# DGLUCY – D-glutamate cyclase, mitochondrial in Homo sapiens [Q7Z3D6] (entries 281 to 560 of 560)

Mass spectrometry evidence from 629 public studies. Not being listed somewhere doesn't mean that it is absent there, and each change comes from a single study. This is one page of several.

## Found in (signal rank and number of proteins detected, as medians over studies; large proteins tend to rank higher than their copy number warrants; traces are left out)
• pancreatic stroma | #2900 of 5300 (1 study)
• KCNR cells | #3800 of 8700 (1 study)
• Caco-2 cells (Homo sapiens with Severe acute respiratory syndrome coronavirus 2) | #3200 of 6100 (2 studies, 2600 to 3800)
• Tig120 fibroblasts | #2400 of 3500 (1 study)
• urinary bladder | #2800 of 4600 (1 study)
• bronchoalveolar lavage fluid | #2800 of 4600 (1 study)
• cancer cell lines | #3400 of 6900 (2 studies, 3200 to 3700)
• KG-1a cells | #3200 of 6000 (1 study)
• Calu-3 cells (Homo sapiens with Severe acute respiratory syndrome coronavirus 2) | #3600 of 7400 (3 studies, 3200 to 3800)
• umbilical vein endothelial cells | #3200 of 5900 (3 studies, 3100 to 3400)
• CD4+ CAR-T cells | #3000 of 5100 (1 study)
• RS4;11 cells | #3200 of 5800 (1 study)
• MDA-MB-231 cells | #3400 of 6300 (12 studies, middle half 2800 to 4200)
• HCC1937 cells | #2700 of 4100 (1 study)
• dermal lymphatic endothelial cells | #2900 of 4600 (1 study)
• CD4+ T cells | #3700 of 7700 (2 studies, 3400 to 4100)
• acute myeloid leukemia cells | #2800 of 4300 (1 study)
• telencephalic organoids | #3300 of 5900 (1 study)
• THP-1 cells (Homo sapiens with Semliki Forest virus) | #3000 of 4900 (1 study)
• JeKo-1 cells | #3200 of 5500 (1 study)
• SH-SY5Y cells | #4000 of 8700 (3 studies, 3100 to 4600)
• skin organoid epidermis | #3600 of 7100 (1 study)
• DKFZ-BT40 cells | #3300 of 5600 (1 study)
• liver metastasis | #3600 of 7000 (1 study)
• HUVEC | #3800 of 7500 (4 studies, 2500 to 4500)
• iPSC-derived myoblasts | #3300 of 5700 (1 study)
• HepAD38 cells | #2900 of 4400 (1 study)
• iPSC-derived macrophages | #3200 of 5300 (3 studies, 2400 to 3400)
• LS174T cells | #3400 of 6000 (1 study)
• SD-1 cells | #3300 of 5700 (1 study)
• ovarian clear cell carcinoma cells | #3500 of 6100 (1 study)
• liver sinusoidal endothelial cells | #3700 of 6800 (1 study)
• bone marrow mesenchymal stromal cells | #3400 of 5800 (1 study)
• A375 cells | #3600 of 6800 (3 studies, 3400 to 4900)
• HSMM-C3 cells | #2800 of 4100 (1 study)
• GSC456 glioblastoma stem cells | #3700 of 7000 (1 study)
• KM12L4a cells | #3400 of 5600 (1 study)
• KG-1 cells | #3500 of 6000 (1 study)
• MM.1S cells | #3700 of 6800 (5 studies, 2800 to 4600)
• brain endothelial cells | #4100 of 8500 (1 study)
• DKFZ-BT66 cells | #3400 of 5700 (1 study)
• jejunal mucosa | #3600 of 6400 (1 study)
• head and neck squamous cell carcinoma tumor | #4400 of 9200 (1 study)
• neural stem cells | #4200 of 8400 (2 studies, 4100 to 4300)
• breast | #3500 of 5900 (1 study)
• Huh7 cells | #4300 of 9000 (2 studies, 3400 to 5300)
• SK-BR-3 cells | #3400 of 5600 (1 study)
• LM2 cells | #3900 of 7100 (1 study)
• HEK293T cells | #3900 of 7100 (2 studies, 3800 to 3900)
• AsPC-1 cells | #3800 of 6700 (1 study)
• OCI-AML3 cells | #3600 of 6000 (1 study)
• induced pluripotent stem cells | #4000 of 7700 (11 studies, middle half 3500 to 5100)
• neutrophils | #3300 of 5000 (1 study)
• dermal fibroblasts | #3900 of 7200 (2 studies, 3600 to 4300)
• MOLT-4 cells | #3600 of 6100 (1 study)
• T47D cells | #3200 of 4800 (3 studies, 2100 to 3600)
• iPSC-derived midbrain dopaminergic neurons | #3900 of 6800 (2 studies, 3500 to 4200)
• HAP1 cells | #4000 of 7100 (8 studies, middle half 3600 to 4300)
• SK-N-BE(2) cells | #4100 of 7600 (1 study)
• Hs 578T cells | #3600 of 5800 (1 study)
• jejunal enteroids | #3900 of 6700 (1 study)
• A2780 cells | #4000 of 7300 (1 study)
• lymphoma cell lines | #4500 of 9100 (1 study)
• embryonic stem cells | #4500 of 9000 (3 studies, 2500 to 6300)
• tumor pericytes | #3600 of 5600 (1 study)
• gastric cancer cell lines | #4200 of 7500 (1 study)
• neural progenitor cells | #3700 of 5700 (1 study)
• T24 cells | #4300 of 7700 (2 studies, 2600 to 6000)
• MDA-MB-231-LM2 cells | #3700 of 5600 (1 study)
• NCI-H660 cells | #4800 of 9500 (1 study)
• Flp-In T-REx 293 cells | #4500 of 8300 (1 study)
• RKO cells | #4200 of 7100 (2 studies, 4100 to 4300)
• SW480 cells | #4200 of 7200 (2 studies, 3500 to 5000)
• metastatic pancreatic ductal adenocarcinoma tumor | #4200 of 7000 (1 study)
• iPSC-derived dopaminergic neurons | #4700 of 8800 (1 study)
• SNU-423 cells | #4100 of 6600 (1 study)
• kidney endothelial cells | #4700 of 8500 (1 study)
• OV81.2 cells | #4300 of 7200 (1 study)
• iPSC-derived endothelial cells | #4100 of 6700 (1 study)
• intestinal epithelial cell monolayers | #3800 of 5500 (1 study)
• cardiac endothelial cells | #4700 of 8400 (1 study)
• glioblastoma cells | #4800 of 8700 (2 studies, 2700 to 6800)
• enteroids | #4100 of 6300 (1 study)
• Ramos cells | #4200 of 6600 (3 studies, 2500 to 4400)
• jejunal enterocytes | #4000 of 6200 (1 study)
• OCI-AML2 cells | #4000 of 6100 (1 study)
• HFFF-TERT fibroblasts (Homo sapiens with human cytomegalovirus) | #3900 of 5800 (1 study)
• cultured cancer cells | #4700 of 8300 (1 study)
• HEL92.1.7 cells | #4000 of 5800 (1 study)
• MDA-MB-468 cells | #4700 of 8200 (2 studies, 3900 to 5500)
• neurons | #3900 of 5800 (1 study)
• Hep3B2.1-7 cells | #4200 of 6600 (1 study)
• HEK293 cells | #4800 of 8200 (7 studies, 2500 to 6000)
• foreskin fibroblasts | #4500 of 7200 (1 study)
• Jurkat cells | #4300 of 6700 (6 studies, 2400 to 6200)
• HT-1080 cells | #4900 of 8500 (2 studies, 4600 to 5100)
• K562 cells | #4800 of 8100 (1 study)
• EOL-1 cells | #4100 of 5900 (1 study)
• SW1990 cells | #4500 of 7000 (1 study)
• U2OS cells | #4800 of 8000 (5 studies, 3400 to 6900)
• patient-derived tumoroids | #4400 of 6600 (1 study)
• 1BR3-hTERT cells | #4600 of 7400 (1 study)
• colorectal cancer organoids | #4300 of 6400 (1 study)
• endothelial colony forming cells | #5000 of 8300 (1 study)
• MFM223 and MDA-MB-231 cells | #4600 of 6900 (1 study)
• cholangiocytes | #4800 of 7500 (1 study)
• KM12C cells | #4500 of 6800 (1 study)
• articular chondrocytes | #4700 of 7200 (1 study)
• lentoid bodies | #5200 of 8700 (1 study)
• embryoid bodies | #4800 of 7200 (1 study)
• SU.86.86 cells | #5000 of 7900 (1 study)
• MD55A3 cells | #5000 of 7700 (1 study)
• iPSC-derived astrocytes (Homo sapiens with JC polyomavirus) | #4900 of 7600 (1 study)
• Mast97 cells | #5300 of 8700 (1 study)
• HaCaT cells | #5200 of 8400 (3 studies, 2600 to 6500)
• A549 cells | #5200 of 8100 (5 studies, 3500 to 6300)
• prostate cancer organoids | #5000 of 7100 (1 study)
• 1321N1 cells | #6200 of 11000 (1 study)
• fibroblasts | #5200 of 7600 (1 study)
• A-498 cells | #5100 of 7400 (1 study)
• SK-MEL-28 cells | #6200 of 11000 (1 study)
• lung endothelial cells | #5600 of 8500 (1 study)
• HFFF-TERT fibroblasts (Homo sapiens with Human betaherpesvirus 5) | #5400 of 7800 (1 study)
• T-REx-293 cells | #5900 of 8900 (1 study)
• Merkel cell carcinoma xenograft tumor (Homo sapiens with Mus musculus) | #6600 of 11000 (1 study)
• HT-29 cells | #6200 of 9100 (3 studies, 3300 to 6700)

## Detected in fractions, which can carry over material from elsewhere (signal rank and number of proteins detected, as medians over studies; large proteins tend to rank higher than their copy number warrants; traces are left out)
• substantia nigra, synaptosomes | #200 of 1100 (1 study)
• spinal cord, synaptoneurosomes | #610 of 5500 (1 study)
• cerebral cortex, sarkosyl-insoluble fraction | #410 of 1800 (1 study)
• skeletal muscle, mitochondria-enriched fraction | #320 of 1100 (1 study)
• cerebral cortex, synaptoneurosomes | #720 of 5400 (1 study)
• brain, sarkosyl-insoluble fraction | #570 of 2500 (1 study)
• MOLM-13 cells, mitochondria | #530 of 2100 (1 study)
• plasma cells, cell surface | #760 of 3500 (1 study)
• angular gyrus, sarkosyl-insoluble fraction | #1600 of 7500 (1 study)

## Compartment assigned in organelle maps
• mitochondrion | U2OS cells, NCI-H1975 cells, Flp-In 293 cells, liver, HEK293 cells, SGBS adipocytes, THP-1 cells, iNeurons, iPSC-CMs, A549 cells

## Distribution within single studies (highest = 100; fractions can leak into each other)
• HCC1187 cells 100, HCC1937 cells 66, SK-BR-3 cells 45, HCC1569 cells 42, down to HCC1954 cells 20
• MDA-MB-157 cells 100, CAL-51 cells 52, T47D cells 45, HCC1419 cells 40, down to MCF7 cells 20
• SUM185PE cells 100, MDA-MB-231 cells 40, HCC2157 cells 39, MDA-MB-453 cells 37, down to HCC1599 cells 12
• TOM-1 cells cell surface 100, RS4;11 cells cell surface 45, SEM cells cell surface 30, BEL-1 cells cell surface 29, down to KOPN-8 cells cell surface 15
• ME-1 cells 100, HL-60 cells 75, Kasumi-1 cells 44, THP-1 cells 36, down to ML-2 cells 1
• COG-LL-355h cells 100, MHH-CALL-4 cells 73, MOLT-13 cells 60, HAL-01 cells 50, down to ALL-SIL cells 13
• TT cells 100, KYSE-270 cells 94, COR-L24 cells 79, SU.86.86 cells 17
• HCT116 cells 100, RPE1 cells 33, HEK293T cells 22, U2OS cells 21
• LNCaP cells 100, HepG2 cells 22, Jurkat cells 5, RKO cells 2, down to A549 cells 1
• NOMO-1 cells 100, MOLM-16 cells 36, K562 cells 4
• fractions of MDA-MB-231 cells: large extracellular vesicles 100, motile vesicles 54, blebbisomes 22, small extracellular vesicles 8

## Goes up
• 6 Gy irradiation (48 h) vs untreated, in PBRM1 knockout cells [human 1BR3-hTERT immortalized fibroblasts]: 1.8× (n=2)
• gefitinib (48 h) vs untreated, both with control siRNA [human A431 epidermoid carcinoma cells]: 1.4× (n=3)
• IFN-beta deltaS13 10x vs mock [human A549 lung epithelial cells carrying an ISG15-promoter Renilla reporter (AIR cells)]: 1.8× (n=3)
• HIV-1 and SARS-CoV-2 co-infection vs mock [primary human brain astrocytes cultured from healthy cortical tissue]: 1.5× (n=3)
• cortical organoids (IDMA medium) vs undifferentiated iPSCs [10-week cortical organoids differentiated from human induced pluripotent stem cells vs human induced pluripotent stem cells (UCLiOO017-A-1 line)]: 3.3× (n=3)
• cortical organoids (BrainPhys medium) vs undifferentiated iPSCs [10-week cortical organoids differentiated from human induced pluripotent stem cells vs human induced pluripotent stem cells (UCLiOO017-A-1 line)]: 3.5× (n=3)
• FBL knockdown vs scrambled control, 96 h [cultured human cells]: 1.4× (n=3)
• conversion into adipocyte-like cells vs non-converted fibroblasts [normal human dermal fibroblasts cultured in vitro]: 18× (n=6)
• 14 days of differentiation (PBS) vs undifferentiated [human neural stem cells differentiated in culture for 14 days vs human neural stem cells in culture]: 1.6× (n=3)
• 30 days of differentiation vs undifferentiated stem cells [human neocortex-derived neuroepithelial stem cell cultures]: 5.5× (n=3)
• 60 days of differentiation vs undifferentiated stem cells [human neocortex-derived neuroepithelial stem cell cultures]: 9.9× (n=3)
• 90 days of differentiation vs undifferentiated stem cells [human neocortex-derived neuroepithelial stem cell cultures]: 11× (n=3)
• 120 days of differentiation vs undifferentiated stem cells [human neocortex-derived neuroepithelial stem cell cultures]: 8.4× (n=2)
• rosiglitazone vs solvent control [adipocytes differentiated in culture from stromal vascular fraction cells of human subcutaneous adipose tissue]: 3.2× (n=7)
• embryoid body differentiation vs undifferentiated stem cells [embryoid bodies differentiated from human H9 embryonic stem cells vs human H9 embryonic stem cells]: 1.9× (n=3)
• YRDC knockdown vs control knockdown, both in high threonine medium [human GSC456 glioblastoma stem cells]: 1.4× (n=4)
• hypoxia (1% O2, 1 week) vs normoxia (21% O2) [human HEK293 wild-type cells]: 1.7× (n=3)
• chronic heat stress 39 °C for 4 days vs 37 °C, Hsp90β knockout [human HEK293T cells]: 1.7× (n=3)
• Torin2 (24 h) vs DMSO [human HMC3 microglial cells]: 2.1× (n=3)
• PHD2 and GSTP1 double knockout vs control [human HT29 colorectal cancer cells]: 1.7× (n=3)
• MERS-CoV infection (24 h) vs mock [human Huh7 hepatoma cells]: 1.4× (n=3)
• replicative senescent vs proliferative [NP-40-insoluble fraction of human IMR90 lung fibroblasts]: 1.7× (n=4)
• replicative senescent vs proliferative, both ATP-supplemented [NP-40-insoluble fraction of human IMR90 lung fibroblasts]: 1.7× (n=4)
• replicative senescent vs proliferative [NP-40-soluble fraction of human IMR90 lung fibroblasts]: 2× (n=4)
• replicative senescent vs proliferative [total lysate of human IMR90 lung fibroblasts]: 1.8× (n=4)
• replicative senescence vs proliferative cells [human IMR90 lung fibroblasts]: 1.8× (n=4)
• induced hepatocytes vs iPSCs, both control [induced hepatocytes differentiated from human iPSCs in culture vs human induced pluripotent stem cells]: 2.1× (n=5)
• Ngn2-induced neurons (18 days) vs hiPSCs [human hiPSC-derived Ngn2-induced neurons vs human hiPSCs]: 2× (n=2)
• day 2 vs day 0 of neuronal differentiation [H9 human embryonic stem cells differentiating into induced neurons by NGN2 induction]: 1.6× (n=2)
• day 4 vs day 0 of neuronal differentiation [H9 human embryonic stem cells differentiating into induced neurons by NGN2 induction]: 1.7× (n=2)
• day 6 vs day 0 of neuronal differentiation [H9 human embryonic stem cells differentiating into induced neurons by NGN2 induction]: 1.5× (n=2)
• day 8 vs day 0 of neuronal differentiation [H9 human embryonic stem cells differentiating into induced neurons by NGN2 induction]: 1.5× (n=2)
• day 10 vs day 0 of neuronal differentiation [H9 human embryonic stem cells differentiating into induced neurons by NGN2 induction]: 1.4× (n=2)
• 9 days of differentiation vs undifferentiated iPSCs [human iPSC-derived NGN2-induced glial-free excitatory neurons (igNeurons) differentiated from iPSCs]: 2.1× (n=3)
• day 40 neurons vs undifferentiated iPSCs [human iPSC-derived NGN2-induced glial-free excitatory neurons (igNeurons) differentiated from iPSCs]: 8.3× (n=3)
• day 7 of neuronal induction vs undifferentiated iPSCs [human iPSC-derived cells carrying doxycycline-inducible NGN2, cultured feeder-free]: 2.3× (n=3)
• day 14 of neuronal induction vs undifferentiated iPSCs [human iPSC-derived cells carrying doxycycline-inducible NGN2, cultured feeder-free]: 2.5× (n=3)
• day 60 vs day 5 of maturation, wild type [human iPSC-derived cardiomyocytes]: 30× (n=3)
• day 60 vs day 5 of maturation, cTnC D65A mutant [human iPSC-derived cardiomyocytes]: 19× (n=3)
• day 3 vs day 0 of doxycycline-induced NGN3 differentiation [human NGN3-inducible iPSC-derived neurons (NGN3m line) differentiated in culture]: 2.1× (n=3)
• day 5 vs day 0 of doxycycline-induced NGN3 differentiation [human NGN3-inducible iPSC-derived neurons (NGN3m line) differentiated in culture]: 2.4× (n=3)
• day 11 of differentiation vs day 0 iPSCs [human Ff-I01 iPSCs differentiated into hepatocyte-like cells in 2D culture]: 1.3× (n=3)
• day 13 of differentiation vs day 0 iPSCs [human Ff-I01 iPSCs differentiated into hepatocyte-like cells in 2D culture]: 2.7× (n=3)
• day 17 of differentiation vs day 0 iPSCs [human Ff-I01 iPSCs differentiated into hepatocyte-like cells in 2D culture]: 5× (n=2)
• day 21 of differentiation vs day 0 iPSCs [human Ff-I01 iPSCs differentiated into hepatocyte-like cells in 2D culture]: 3× (n=3)
• chronic BRAF-inhibitor resistant vs parental, both DMSO-treated [human K029A melanoma cells]: 3.2× (n=3)
• chromophobe renal cell carcinoma tumour vs adjacent healthy kidney tissue [adjacent non-tumour kidney tissue from patients with chromophobe renal cell carcinoma]: 2.3× (n=10)
• differentiation day 1 (24 h) vs proliferating myoblasts (day -1) [immortalized human KM155C25 skeletal muscle satellite cells]: 1.3× (n=3)
• differentiation day 2 (48 h) vs proliferating myoblasts (day -1) [immortalized human KM155C25 skeletal muscle satellite cells]: 1.6× (n=3)
• differentiation day 3 (72 h) vs proliferating myoblasts (day -1) [immortalized human KM155C25 skeletal muscle satellite cells]: 1.9× (n=3)
• differentiation day 4 (96 h) vs proliferating myoblasts (day -1) [immortalized human KM155C25 skeletal muscle satellite cells]: 2.2× (n=3)
• apalutamide-resistant vs parental [human LNCaP prostate cancer cells grown as 3D organoids in matrix]: quantified only in Apalutamide-resistant 3D (n=4)
• LNCaP prostate cancer cells vs benign RWPE-1 cells, both in MEM [human LNCaP prostate cancer cells vs human RWPE-1 benign prostate epithelial cells]: 2.8× (n=3)
• compound T (48 h) vs DMSO [human LNCaP cells]: 1.5× (n=3)
• long-term estrogen deprivation vs parental regular medium [human MCF7 breast cancer cells]: 6.7× (n=3)
• palbociclib (7 days) vs DMSO, in serum-containing medium [human MDA-MB-231 breast cancer cells]: 2.1× (n=2)
• palbociclib (7 days) vs DMSO, serum-free medium for the last 24 h [human MDA-MB-231 breast cancer cells]: 1.8× (n=3)
• day 2 vs day 0 of adipogenic induction, no inhibitor [human mesenchymal stem cells during induced adipogenic differentiation]: 1.9× (n=3)
• IGF1 supplementation vs none, day 3 of differentiation [primary human myotubes differentiated in culture from skeletal muscle myoblasts in serum-free medium]: 1.7× (n=4)
• IGF1 supplementation vs none, day 5 of differentiation [primary human myotubes differentiated in culture from skeletal muscle myoblasts in serum-free medium]: 1.8× (n=4)
• IGF1 supplementation vs none, day 7 of differentiation [primary human myotubes differentiated in culture from skeletal muscle myoblasts in serum-free medium]: 2× (n=4)
• IGF1 supplementation vs none, day 8 of differentiation [primary human myotubes differentiated in culture from skeletal muscle myoblasts in serum-free medium]: 1.7× (n=4); this study has 3 more such comparisons
• IFN-γ (48 h) vs no IFN-γ, both with PTP4A1 siRNA [human NCI-H1944 lung adenocarcinoma cells]: 1.6× (n=3)
• DOT1L inhibitor plus EZH2 inhibitor vs DMSO [human OCI-Ly18 diffuse large B cell lymphoma cells]: 1.5× (n=4)
• RMC-7977 (168 h) vs DMSO [human PANC-1 pancreatic cancer cells]: 2.5× (n=3)
• 500 nM brequinar (7 days) vs DMSO [human PaTu-8902 pancreatic cancer cells]: 1.4× (n=3)
• day 3 vs day 0 of neuronal induction, 2D culture [human ReNcell neural stem cells differentiated into neurons]: 1.5× (n=2)
• day 8 vs day 0 of neuronal induction, 2D culture [human ReNcell neural stem cells differentiated into neurons]: 2.4× (n=2)
• day 18 vs day 0 of neuronal induction, 2D culture [human ReNcell neural stem cells differentiated into neurons]: 3.7× (n=2)
• day 3 vs day 0 of neuronal induction, 3D culture [human ReNcell neural stem cells differentiated into neurons]: 1.7× (n=2); this study has 2 more such comparisons
• palbociclib 6 days vs 2 days [human RPE1 cells arrested in G1 with palbociclib]: 1.5× (n=3)
• differentiated vs undifferentiated, wild type [human SH-SY5Y neuroblastoma cells]: 1.7× (n=3)
• differentiation for 10 days vs undifferentiated, wild type [human SH-SY5Y neuroblastoma cells]: 2.5× (n=3)
• Sertoli cell only syndrome vs obstructive azoospermia with normal spermatogenesis [formalin-fixed paraffin-embedded testis biopsies from men with azoospermia]: 2.8× (n=9)
• MVA infection (12 h) vs mock-infected (12 h) [PMA-differentiated human THP-1 macrophages]: 1.5× (n=2)
• MVA infection with cytosine arabinoside (12 h) vs mock-infected (12 h) [PMA-differentiated human THP-1 macrophages]: 1.5× (n=2)
• PMA-differentiated M0 macrophages vs undifferentiated THP-1 monocytes [PMA-differentiated human THP-1 macrophages vs human THP-1 cells]: 3.2× (n=3)
• 2% DMSO vs N2B27 medium without DMSO [human naive pluripotent stem cells differentiated in 2D culture toward trophectoderm]: 1.9×
• temozolomide for 6 days vs untreated [human U251 glioblastoma cells under continuous temozolomide treatment]: 2.1× (n=5)
• temozolomide for 10 days vs untreated [human U251 glioblastoma cells under continuous temozolomide treatment]: 2.1× (n=5)
• temozolomide for 13 days vs untreated [human U251 glioblastoma cells under continuous temozolomide treatment]: 1.8× (n=5)
• TA shRNA knockdown vs no knockdown, both with doxycycline for 9 days [human WaGa Merkel cell carcinoma cells]: 2.5× (n=3)

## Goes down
• 22Rv1 prostate cancer cells vs benign RWPE-1 cells, both in MEM [human 22Rv1 prostate cancer cells vs human RWPE-1 benign prostate epithelial cells]: quantified only in RWPE-1 MEM (n=3)
• EBV infection (2 days) vs uninfected [primary B cells isolated from human peripheral blood and cultured]: 1.8× (n=3)
• EBV infection (4 days) vs uninfected [primary B cells isolated from human peripheral blood and cultured]: 2.8× (n=3)
• EBV infection (7 days) vs uninfected [primary B cells isolated from human peripheral blood and cultured]: 2.6× (n=3)
• EBV infection (14 days) vs uninfected [primary B cells isolated from human peripheral blood and cultured]: 2.2× (n=3)
• EBV infection (28 days) vs uninfected [primary B cells isolated from human peripheral blood and cultured]: 2.3× (n=3)
• prototypic OROV BeAn infection vs mock [brain organoids derived from human induced pluripotent stem cells]: 2.1× (n=3)
• trastuzumab-resistant vs parental [human BT-474 breast cancer cells]: 2.5×
• 3D culture vs 2D culture [human C3A hepatocellular carcinoma cells]: 1.6× (n=3)
• 48 h after BCR stimulation vs before stimulation [primary chronic lymphocytic leukemia B cells from peripheral blood of patients, cultured ex vivo]: 1.5× (n=6)
• 96 h after BCR stimulation vs before stimulation [primary chronic lymphocytic leukemia B cells from peripheral blood of patients, cultured ex vivo]: 1.9× (n=6)
• primary colorectal cancer tumour vs normal colon tissue [formalin-fixed paraffin-embedded tissue from colorectal cancer patients]: 2.1× (n=16)
• primary colorectal carcinoma vs normal adjacent mucosa [colon tissue of patients with metastatic colorectal cancer]: 2.8× (n=4)
• colorectal cancer tumor vs adjacent normal tissue [colon tissue from colorectal cancer patients]: 2× (n=45)
• colorectal cancer vs adenoma [colorectal carcinoma tissue vs colorectal adenoma tissue]: 1.7× (n=30)
• cerebral amyloid angiopathy vs non-demented controls (Braak 0-3) [frontal cortex tissue homogenates from human donors]: 1.6× (n=5)
• BRG1 knockout after 8 months vs early time point [human HCT116 colorectal cancer cells]: 2.1× (n=2)
• GTPBP8 knockout vs wild type [mitochondria isolated from human HEK293 cells]: 2× (n=3)
• MLN4924 (2 µM, 24 h) vs DMSO [human HEK293T cells]: 1.8× (n=3)
• 14 days on 2D polystyrene vs day 0 [CD34-positive hematopoietic stem cells from mobilized peripheral blood of healthy donors, expanded in vitro]: 1.8× (n=4)
• 14 days on 3D PDMS scaffolds vs day 0 [CD34-positive hematopoietic stem cells from mobilized peripheral blood of healthy donors, expanded in vitro]: 2.2× (n=4)
• hydrogen peroxide (2 h, lysed 24 h later) vs untreated [proliferative early-passage human IMR90 lung fibroblasts]: 2.1× (n=3)
• iPSC 201B7 vs parental dermal fibroblasts [human induced pluripotent stem cells 201B7 vs human dermal fibroblasts HDF1388 in culture]: 1.6× (n=3)
• passage 0 vs day 17 of differentiation [human induced pluripotent stem cells differentiated into keratinocytes in culture]: 1.6× (n=5)
• day 4 of differentiation vs day 0 iPSCs [human Ff-I01 iPSCs differentiated into hepatocyte-like cells in 2D culture]: 1.7× (n=2)
• day 7 of differentiation vs day 0 iPSCs [human Ff-I01 iPSCs differentiated into hepatocyte-like cells in 2D culture]: 1.6× (n=3)
• pitavastatin plus GGPP vs pitavastatin alone, in BRAF-inhibitor resistant cells [human K029A melanoma cells]: 1.4× (n=3)
• PUM2 siRNA vs non-targeting siRNA [human KGN granulosa tumor cells]: 1.5× (n=3)
• hepatocellular carcinoma tumor vs adjacent non-tumor tissue [liver tissue from patients with hepatocellular carcinoma]: 1.9× (n=124)
• liver metastasis vs normal adjacent colon mucosa [liver tissue of patients with metastatic colorectal cancer vs colon tissue of patients with metastatic colorectal cancer]: 4.5× (n=4)
• fibrotic honeycomb airways vs non-fibrotic control airways [airway cells laser-microdissected from human lung tissue sections]: 1.7× (n=6)
• formalin-fixed paraffin-embedded vs fresh frozen preservation [WHO grade I meningioma tumour tissue from patients]: 1.8× (n=8)
• PC3 prostate cancer cells vs benign RWPE-1 cells, both in MEM [human PC3 prostate cancer cells vs human RWPE-1 benign prostate epithelial cells]: quantified only in RWPE-1 MEM (n=3)
• late-stage vs early-stage model [bioprinted 3D vascularized placenta barrier tissue models made from primary human trophoblasts and stroma cells]: 4.4× (n=3)
• 48 h after enzymatic dissociation vs undissociated monolayer [human induced pluripotent stem cell-derived retinal pigment epithelium monolayers]: 1.6× (n=3)
• palbociclib alone (enlarged) vs palbociclib plus Torin1 for 6 days [human RPE1 cells arrested in G1 with palbociclib]: 1.4× (n=3)
• heterozygous USP7 knockout vs wild type, differentiated [human SH-SY5Y neuroblastoma cells]: 2.2× (n=3)
• SW620 vs SW480 cells [human SW620 colorectal adenocarcinoma cells vs human SW480 colorectal adenocarcinoma cells]: 1.3× (n=3)

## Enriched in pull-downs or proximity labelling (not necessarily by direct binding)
• MTS-APEX2 labelling pull-down vs negative control [streptavidin pull-downs of biotin-labelled proteins from human HEK293 cells expressing mitochondrial matrix-targeted APEX2]: quantified only in MTS-APEX2 (n=3)
• anti-SSBP1 antibody vs control IgG [antibody-guided proximity-labeling pull-downs from human HEK293T cells]: quantified only in SSBP1 antibody (n=3)
• 3D spheres enriched for cancer stem cells vs adherent 2D culture [primary high-grade serous ovarian cancer cells derived from patient ascites and cultured ex vivo]: 1.9× (n=10)

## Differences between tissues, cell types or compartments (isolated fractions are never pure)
• density fraction 7 (mitochondria-enriched EVs) vs fraction 4 (endo-lysosomal-enriched EVs) [extracellular vesicles isolated by density gradient from postmortem brain tissue of individuals with Alzheimer's disease]: 3.5× higher (n=8)
• density fraction 8 vs fraction 1 [extracellular vesicles isolated by density gradient from postmortem brain tissue of individuals with Alzheimer's disease]: 6× higher (n=5)
• membrane/organelle fraction vs cytosol, resting cells [Homo sapiens CD4+ T cells]: 3× higher (n=3)
• immortalized HCMEC/D3 cells vs primary HBMVEC [Homo sapiens]: 1.7× lower (n=3)
• HepG2 cells vs PH5CH hepatocytes [Homo sapiens]: 2.8× higher (n=3)
• HUVECs vs iPSCs [Homo sapiens]: 2.4× higher (n=3)
• CD44-negative GLAST-negative oligodendrocyte-like cells vs CD44-positive GLAST-positive astrocyte-like cells [sorted cells of the IDH1-mutant astrocytoma-derived line LGG275 after growth factor withdrawal]: 2× lower (n=3)
• MoVes vs small EVs [extracellular vesicles from human MDA-MB-231 breast cancer cells]: 6.4× higher (n=3)
• nucleus vs cytosol [human neural stem cells]: 2.8× lower (n=4)
• type II vs type I fibers, before training [Homo sapiens skeletal muscle]: 1.6× lower (n=12)